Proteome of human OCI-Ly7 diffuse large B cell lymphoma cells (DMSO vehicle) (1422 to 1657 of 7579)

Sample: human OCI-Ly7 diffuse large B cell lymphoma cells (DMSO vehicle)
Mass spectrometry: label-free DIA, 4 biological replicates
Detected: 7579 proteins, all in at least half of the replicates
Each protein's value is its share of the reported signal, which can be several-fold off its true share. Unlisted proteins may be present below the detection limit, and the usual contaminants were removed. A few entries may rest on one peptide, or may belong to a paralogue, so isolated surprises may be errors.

Glycerol kinase (GK) | 86 ppm
Spermidine synthase (SRM) | 86 ppm
Cytokine receptor-like factor 3 (CRLF3) | 86 ppm
Beta-catenin-like protein 1 (CTNNBL1) | 86 ppm
RNA-binding protein 34 (RBM34) | 86 ppm
SWI/SNF complex subunit SMARCC2 (SMARCC2) | 86 ppm
Ubiquitin-fold modifier 1 (UFM1) | 86 ppm
Ribosome biogenesis protein NSA2 homolog (NSA2) | 86 ppm
Cytochrome b-c1 complex subunit 8 (UQCRQ) | 86 ppm
Serine/threonine-protein kinase OSR1 (OXSR1) | 86 ppm
ERO1-like protein beta (ERO1B) | 85 ppm
Ribosome biogenesis regulatory protein homolog (RRS1) | 85 ppm
Deubiquitinase OTUD6B (OTUD6B) | 85 ppm
Glutamine--fructose-6-phosphate aminotransferase [isomerizing] 1 (GFPT1) | 85 ppm
Condensin complex subunit 2 (NCAPH) | 85 ppm
Transcriptional repressor CTCF (CTCF/CTCFL) | 85 ppm
Elongator complex protein 3 (ELP3) | 85 ppm
Synaptophysin-like protein 1 (SYPL1) | 85 ppm
Sorcin (SRI) | 85 ppm
Calcium/calmodulin-dependent protein kinase type IV (CAMK4) | 85 ppm
SWI/SNF-related matrix-associated actin-dependent regulator of chromatin subfamily B member 1 (SMARCB1) | 85 ppm
Tumor protein D54 (TPD52L2) | 84 ppm
Histone chaperone ASF1A (ASF1A) | 84 ppm
Proto-oncogene c-Rel (REL) | 84 ppm
Copine-1 (CPNE1) | 84 ppm
UMP-CMP kinase (CMPK1) | 84 ppm
WW domain-binding protein 2 (WBP2) | 84 ppm
Angio-associated migratory cell protein (AAMP) | 84 ppm
Programmed cell death protein 10 (PDCD10) | 84 ppm
Thioredoxin-related transmembrane protein 2 (TMX2) | 84 ppm
Phosphoacetylglucosamine mutase (PGM3) | 84 ppm
Small ribosomal subunit protein bS1m (MRPS28) | 84 ppm
Ubiquitin-conjugating enzyme E2 T (UBE2T) | 84 ppm
Dual specificity mitogen-activated protein kinase kinase 4 (MAP2K4) | 83 ppm
NEDD8-activating enzyme E1 regulatory subunit (NAE1) | 83 ppm
Microtubule-associated protein 1 light chain 3 beta 2 (MAP1LC3B2/MAP1LC3B) | 83 ppm
G-rich sequence factor 1 (GRSF1) | 83 ppm
Kinetochore protein Spc24 (SPC24) | 83 ppm
Protein BUD31 homolog (BUD31) | 83 ppm
Signal peptidase complex catalytic subunit SEC11C (SEC11C) | 83 ppm
V-type proton ATPase subunit G 1 (ATP6V1G1) | 83 ppm
Cathepsin D (CTSD) | 83 ppm
A-kinase anchor protein 13 (AKAP13) | 83 ppm
NADH dehydrogenase [ubiquinone] 1 beta subcomplex subunit 5, mitochondrial (NDUFB5) | 83 ppm
Large ribosomal subunit protein uL1m (MRPL1) | 82 ppm
TBC1 domain family member 15 (TBC1D15) | 82 ppm
H/ACA ribonucleoprotein complex subunit 3 (NOP10) | 82 ppm
Drebrin-like protein (DBNL) | 82 ppm
ATP-dependent RNA helicase DDX19A (DDX19A) | 82 ppm
Pleiotropic regulator 1 (PLRG1) | 82 ppm
Sorting nexin-5 (SNX5) | 82 ppm
Cytochrome b5 type B (CYB5B) | 82 ppm
Kinetochore protein NDC80 homolog (NDC80) | 82 ppm
Stromal interaction molecule 1 (STIM1) | 82 ppm
Ribosomal RNA processing protein 1 homolog B (RRP1B) | 82 ppm
BUD13 homolog (BUD13) | 81 ppm
ATP-dependent DNA/RNA helicase DHX36 (DHX36) | 81 ppm
Polymerase delta-interacting protein 3 (POLDIP3) | 81 ppm
Coatomer subunit zeta-1 (COPZ1) | 81 ppm
SNW domain-containing protein 1 (SNW1) | 81 ppm
PDZ and LIM domain protein 1 (PDLIM1) | 81 ppm
ADP-ribosylation factor-binding protein GGA2 (GGA2) | 81 ppm
Probable ATP-dependent RNA helicase DDX23 (DDX23) | 81 ppm
Outer kinetochore KNL1 complex subunit KNL1 (KNL1) | 81 ppm
G-patch domain and KOW motifs-containing protein (GPKOW) | 81 ppm
Signal recognition particle subunit SRP72 (SRP72) | 81 ppm
ADP/ATP translocase 1 (SLC25A4) | 81 ppm
Nucleolar protein 11 (NOL11) | 81 ppm
Serine/threonine-protein phosphatase 6 regulatory subunit 1 (PPP6R1) | 80 ppm
Proteasome assembly chaperone 1 (PSMG1) | 80 ppm
MYG1 exonuclease (MYG1) | 80 ppm
Leukocyte surface antigen CD53 (CD53) | 79 ppm
HLA class II histocompatibility antigen, DP beta 1 chain (HLA-DPB1/HLA-DRB1) | 79 ppm
Transmembrane emp24 domain-containing protein 5 (TMED5) | 79 ppm
Sorting nexin-6 (SNX6) | 79 ppm
Coatomer subunit epsilon (COPE) | 79 ppm
Mitotic spindle assembly checkpoint protein MAD1 (MAD1L1) | 79 ppm
Non-receptor tyrosine-protein kinase TYK2 (TYK2) | 79 ppm
DDRGK domain-containing protein 1 (DDRGK1) | 79 ppm
Inosine triphosphate pyrophosphatase (ITPA) | 79 ppm
Oxidized purine nucleoside triphosphate hydrolase (NUDT1) | 79 ppm
Large ribosomal subunit protein mL39 (MRPL39) | 79 ppm
Phosphatidylinositol transfer protein alpha isoform (PITPNA) | 79 ppm
DNA replication complex GINS protein SLD5 (GINS4) | 79 ppm
Tubulin--tyrosine ligase-like protein 12 (TTLL12) | 78 ppm
Transcription factor A, mitochondrial (TFAM) | 78 ppm
Protein bicaudal D homolog 2 (BICD2) | 78 ppm
Dolichyl-diphosphooligosaccharide--protein glycosyltransferase subunit MAGT1 (MAGT1) | 78 ppm
SR-related and CTD-associated factor 4 (SCAF4) | 78 ppm
Ketosamine-3-kinase (FN3KRP) | 78 ppm
RNA-binding protein 12 (RBM12) | 78 ppm
Dynamin-2 (DNM2/DNM3) | 78 ppm
DNA topoisomerase 2-beta (TOP2B) | 78 ppm
Probable rRNA-processing protein EBP2 (EBNA1BP2) | 78 ppm
DNA mismatch repair protein Msh3 (MSH3) | 78 ppm
Kinesin-like protein KIF2A (KIF2A) | 78 ppm
DNA fragmentation factor subunit alpha (DFFA) | 78 ppm
Methylosome subunit pICln (CLNS1A) | 78 ppm
Ras-related protein Ral-A (RALA) | 78 ppm
Targeting protein for Xklp2 (TPX2) | 78 ppm
Exosome complex exonuclease RRP44 (DIS3) | 77 ppm
Tyrosine-protein kinase BAZ1B (BAZ1B) | 77 ppm
Translation initiation factor eIF2 assembly protein (CDC123) | 77 ppm
Protein TFG (TFG) | 77 ppm
Trafficking protein particle complex subunit 8 (TRAPPC8) | 77 ppm
Ataxin-10 (ATXN10) | 77 ppm
B-cell differentiation antigen CD72 (CD72) | 77 ppm
Proteasome inhibitor PI31 subunit (PSMF1) | 77 ppm
Ubiquitin-like modifier-activating enzyme 6 (UBA6) | 77 ppm
Integrin-linked kinase-associated serine/threonine phosphatase 2C (ILKAP) | 77 ppm
PRA1 family protein 3 (ARL6IP5) | 77 ppm
RNA polymerase II-associated protein 3 (RPAP3) | 77 ppm
Ubiquinol-cytochrome c reductase complex assembly factor 1 (UQCC1) | 76 ppm
Large ribosomal subunit protein mL65 (MRPS30) | 76 ppm
WD repeat-containing protein 43 (WDR43) | 76 ppm
High mobility group nucleosome-binding domain-containing protein 4 (HMGN4) | 76 ppm
Nucleobindin-2 (NUCB2) | 76 ppm
Acylphosphatase-1 (ACYP1) | 76 ppm
Nuclear pore complex protein Nup205 (NUP205) | 76 ppm
Transmembrane emp24 domain-containing protein 7 (TMED7) | 76 ppm
Spliceosome-associated protein CWC15 homolog (CWC15) | 76 ppm
AP-2 complex subunit mu (AP2M1) | 76 ppm
Cell division cycle and apoptosis regulator protein 1 (CCAR1) | 76 ppm
Serine/threonine-protein kinase Chk2 (CHEK2) | 76 ppm
m-AAA protease-interacting protein 1, mitochondrial (MAIP1) | 76 ppm
rRNA N(6)-adenosine-methyltransferase METTL5 (METTL5) | 76 ppm
Protein diaphanous homolog 1 (DIAPH1) | 76 ppm
Polyribonucleotide nucleotidyltransferase 1, mitochondrial (PNPT1) | 76 ppm
Polypeptide N-acetylgalactosaminyltransferase 2 (GALNT2) | 76 ppm
Nuclear pore complex protein Nup107 (NUP107) | 76 ppm
Histidine--tRNA ligase, cytoplasmic (HARS1) | 76 ppm
Activated RNA polymerase II transcriptional coactivator p15 (SUB1) | 76 ppm
Pre-mRNA-splicing factor RBM22 (RBM22) | 76 ppm
Neutrophil cytosol factor 1 (NCF1/NCF1B) | 75 ppm
Tyrosine-protein kinase SYK (SYK) | 75 ppm
Translation initiation factor eIF2B subunit beta (EIF2B2) | 75 ppm
Protein FAM107B (FAM107B) | 75 ppm
Cytochrome b-c1 complex subunit 9 (UQCR10) | 75 ppm
Chaperone Ric-8A (RIC8A) | 75 ppm
Protein kinase C delta type (PRKCD) | 75 ppm
Gamma-aminobutyric acid receptor-associated protein (GABARAP) | 75 ppm
Phostensin (PPP1R18) | 75 ppm
Inhibitor of nuclear factor kappa-B kinase-interacting protein (IKBIP) | 75 ppm
Actin-binding protein WASF2 (WASF2) | 75 ppm
Myosin-10 (MYH10) | 74 ppm
DNA-directed RNA polymerases I, II, and III subunit RPABC2 (POLR2F) | 74 ppm
BolA-like protein 2 (BOLA2) | 74 ppm
Large ribosomal subunit protein uL29m (MRPL47) | 74 ppm
RNA-binding protein 27 (RBM27) | 74 ppm
TGF-beta-activated kinase 1 and MAP3K7-binding protein 1 (TAB1) | 74 ppm
DNA-directed RNA polymerase II subunit RPB2 (POLR2B) | 74 ppm
Triokinase/FMN cyclase (TKFC) | 74 ppm
Metastasis-associated protein MTA3 (MTA3) | 74 ppm
Phosphatidylinositol-3-phosphatase SAC1 (SACM1L) | 74 ppm
WD repeat-containing protein 70 (WDR70) | 74 ppm
Casein kinase II subunit alpha' (CSNK2A2) | 74 ppm
Nucleoporin Nup37 (NUP37) | 74 ppm
RAS protein activator like-3 (RASAL3) | 73 ppm
Dynamin-1-like protein (DNM1L) | 73 ppm
RNA-binding protein RO60 (RO60) | 73 ppm
Symplekin (SYMPK) | 73 ppm
Ragulator complex protein LAMTOR4 (LAMTOR4) | 73 ppm
Acetyl-CoA carboxylase 1 (ACACA) | 73 ppm
Spermine synthase (SMS) | 73 ppm
E3 ubiquitin-protein ligase UBR4 (UBR4) | 73 ppm
WD repeat-containing protein 5 (WDR5) | 73 ppm
26S proteasome non-ATPase regulatory subunit 10 (PSMD10) | 73 ppm
Pre-mRNA 3'-end-processing factor FIP1 (FIP1L1) | 72 ppm
RNA-binding protein 6 (RBM6) | 72 ppm
Exocyst complex component 3 (EXOC3) | 72 ppm
Sister chromatid cohesion protein PDS5 homolog B (PDS5B) | 72 ppm
Mitochondrial thiamine pyrophosphate carrier (SLC25A19) | 72 ppm
Transcriptional repressor p66-alpha (GATAD2A/GATAD2B) | 72 ppm
RNA-binding protein 5 (RBM5) | 72 ppm
Ubiquilin-2 (UBQLN2/UBQLN1) | 72 ppm
MMS19 nucleotide excision repair protein homolog (MMS19) | 72 ppm
Protein argonaute-3 (AGO3/AGO1) | 72 ppm
Charged multivesicular body protein 1a (CHMP1A) | 72 ppm
Engulfment and cell motility protein 1 (ELMO1) | 72 ppm
Melanoma inhibitory activity protein 2 (MIA2) | 72 ppm
Ribonuclease inhibitor (RNH1) | 72 ppm
NADH dehydrogenase [ubiquinone] 1 beta subcomplex subunit 3 (NDUFB3) | 72 ppm
Pyridoxal kinase (PDXK) | 72 ppm
Homeobox protein cut-like 1 (CUX1) | 71 ppm
Signal recognition particle subunit SRP68 (SRP68) | 71 ppm
Trafficking protein particle complex subunit 3 (TRAPPC3) | 71 ppm
Translational activator of cytochrome c oxidase 1 (TACO1) | 71 ppm
Costars family protein ABRACL (ABRACL) | 71 ppm
Superkiller complex protein 8 (SKIC8) | 71 ppm
Phosphatidylinositol-binding clathrin assembly protein (PICALM) | 71 ppm
1-phosphatidylinositol 4,5-bisphosphate phosphodiesterase gamma-1 (PLCG1) | 71 ppm
Cytochrome c oxidase subunit 6B1 (COX6B1) | 71 ppm
UBX domain-containing protein 1 (UBXN1) | 71 ppm
Raftlin (RFTN1) | 70 ppm
Vacuolar protein sorting-associated protein 26A (VPS26A) | 70 ppm
Cytosolic purine 5'-nucleotidase (NT5C2) | 70 ppm
Heparan sulfate 2-O-sulfotransferase 1 (HS2ST1) | 70 ppm
Large ribosomal subunit protein uL15m (MRPL15) | 70 ppm
ADP-ribose glycohydrolase OARD1 (OARD1) | 70 ppm
Secretory carrier-associated membrane protein 2 (SCAMP2) | 70 ppm
Thymocyte nuclear protein 1 (THYN1) | 70 ppm
DNA repair protein RAD50 (RAD50) | 70 ppm
UPF0488 protein C8orf33 (C8orf33) | 70 ppm
Platelet-activating factor acetylhydrolase IB subunit alpha2 (PAFAH1B2) | 70 ppm
Glutamine amidotransferase-like class 1 domain-containing protein 3, mitochondrial (GATD3) | 70 ppm
Cullin-4B (CUL4B) | 70 ppm
Vesicle-fusing ATPase (NSF) | 70 ppm
Tyrosine-protein phosphatase non-receptor type 2 (PTPN2) | 70 ppm
Protein NDRG3 (NDRG3) | 70 ppm
Sortilin-related receptor (SORL1) | 70 ppm
Transmembrane protein 33 (TMEM33) | 70 ppm
Rootletin (CROCC) | 69 ppm
Eukaryotic translation initiation factor 1 (EIF1/EIF1B) | 69 ppm
Rab3 GTPase-activating protein catalytic subunit (RAB3GAP1) | 69 ppm
COP9 signalosome complex subunit 5 (COPS5) | 69 ppm
Alpha-taxilin (TXLNA) | 69 ppm
Protein PRRC1 (PRRC1) | 69 ppm
tRNA N6-adenosine threonylcarbamoyltransferase (OSGEP) | 69 ppm
Eukaryotic translation initiation factor 1A, X-chromosomal (EIF1AX) | 69 ppm
Protein-tyrosine kinase 2-beta (PTK2B) | 69 ppm
Beta-1-syntrophin (SNTB1) | 69 ppm
Emerin (EMD) | 69 ppm
Enhancer of mRNA-decapping protein 4 (EDC4) | 69 ppm
Transcriptional regulator QRICH1 (QRICH1) | 69 ppm
C-Jun-amino-terminal kinase-interacting protein 4 (SPAG9) | 68 ppm
Importin subunit alpha-4 (KPNA3) | 68 ppm
Phosphopentomutase (PGM2) | 68 ppm
Acylamino-acid-releasing enzyme (APEH) | 68 ppm
Cyclin-A2 (CCNA2) | 68 ppm
GRIP1-associated protein 1 (GRIPAP1) | 68 ppm
Lysosomal-associated transmembrane protein 5 (LAPTM5) | 68 ppm
Plasma membrane calcium-transporting ATPase 1 (ATP2B1/ATP2B4/ATP2B2) | 68 ppm
Tropomodulin-3 (TMOD3) | 68 ppm
General transcription factor 3C polypeptide 1 (GTF3C1) | 68 ppm
Rho guanine nucleotide exchange factor 1 (ARHGEF1) | 68 ppm
FAST kinase domain-containing protein 4 (TBRG4) | 68 ppm